Rib_recp_KP_reg domain-containing protein (KTN1) in Cavia porcellus

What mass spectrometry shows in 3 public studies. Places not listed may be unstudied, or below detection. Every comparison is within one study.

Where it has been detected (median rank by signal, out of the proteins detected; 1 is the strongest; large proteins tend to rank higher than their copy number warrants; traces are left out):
- choroid [rank 120 of 6700 (1 study)]
- retina [rank 190 of 6600 (1 study)]
- sclera [rank 320 of 6100 (1 study)]
- cochlea [rank 750 of 1300 (1 study)]

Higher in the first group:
- left ventricle free wall of guinea pig hearts | aortic constriction plus isoproterenol heart failure vs sham control | 1.4-fold (n=4)

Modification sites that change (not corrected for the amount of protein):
- S77 phosphorylation (XP_013010697.1): left ventricle free wall of guinea pig hearts | aortic constriction plus isoproterenol heart failure vs sham control | 1.3-fold higher (n=4)